**Homo sapiens ZNF766 – Zinc finger protein 766**

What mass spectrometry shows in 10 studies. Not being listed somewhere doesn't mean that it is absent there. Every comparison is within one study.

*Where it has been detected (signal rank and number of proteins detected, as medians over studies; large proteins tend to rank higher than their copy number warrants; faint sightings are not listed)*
  brain microvascular endothelial cells	no. 3100 of 4900 (1 study)
  bronchial epithelial cells (Homo sapiens with Severe acute respiratory syndrome-related coronavirus)	no. 3500 of 5400 (1 study)
  HFF-1 cells	no. 3500 of 5400 (1 study)
  bronchial epithelial cells (Homo sapiens with Severe acute respiratory syndrome coronavirus 2)	no. 3600 of 5400 (1 study)
  colon cancer cells	no. 4100 of 6100 (1 study)
  A549 cells	no. 5300 of 8200 (1 study)
  MCF7 cells	no. 5600 of 8300 (1 study)
  HaCaT cells	no. 5700 of 8400 (1 study)
  MDA-MB-468 cells	no. 7100 of 11000 (1 study)

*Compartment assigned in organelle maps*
  nucleus	NCI-H1975 cells, NCI-H2009 cells

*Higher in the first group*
  SARS-CoV infection vs mock, both vehicle-treated — primary normal human bronchial epithelial cells (NHBE) grown in culture — 1.5× (n=6)
  doxycycline-induced EWSR1-FLI1 knockdown vs untreated — human CHLA-10 Ewing sarcoma cells with doxycycline-inducible EWSR1-FLI1 shRNA — 2.5× (n=3)

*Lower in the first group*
  day 3 of neuronal differentiation vs undifferentiated iPSCs — human KOLF2.1J iPSCs differentiated into neurons in culture — 1.9× (n=5)
  day 7 of neuronal differentiation vs undifferentiated iPSCs — human KOLF2.1J iPSCs differentiated into neurons in culture — 2.6× (n=5)

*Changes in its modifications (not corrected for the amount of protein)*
  Y131 phosphotyrosine (Q5HY98): BTK L528W vs wild-type BTK, both DMSO-treated — human TMD8 lymphoma cells expressing BTK — 1.4× lower (n=2)
  Y131 phosphotyrosine (Q5HY98): pirtobrutinib vs DMSO in wild-type BTK cells — human TMD8 lymphoma cells expressing BTK — 1.5× lower (n=2)
  Y131 phosphotyrosine (Q5HY98): pirtobrutinib vs DMSO in BTK L528W cells — human TMD8 lymphoma cells expressing BTK — 1.4× lower (n=3)